LAMB3 – Laminin subunit beta 3, Canis lupus

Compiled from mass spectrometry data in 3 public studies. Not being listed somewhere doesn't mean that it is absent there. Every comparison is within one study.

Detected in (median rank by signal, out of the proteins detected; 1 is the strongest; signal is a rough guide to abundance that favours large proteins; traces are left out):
  mammary tumor  #840 of 2000 (1 study)

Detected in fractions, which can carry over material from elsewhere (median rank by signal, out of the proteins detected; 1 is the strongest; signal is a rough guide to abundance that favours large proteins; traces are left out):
  MDCK cells, extracellular vesicles  #120 of 780 (1 study)

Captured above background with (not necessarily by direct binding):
  claudin 18.2 pull-down vs GFP alone — anti-GFP pull-downs from MDCK-C7 cells expressing tagged human claudins or GFP — 2.3× (n=4)
  claudin 2 pull-down vs GFP alone — anti-GFP pull-downs from MDCK-C7 cells expressing tagged human claudins or GFP — 2.5× (n=4)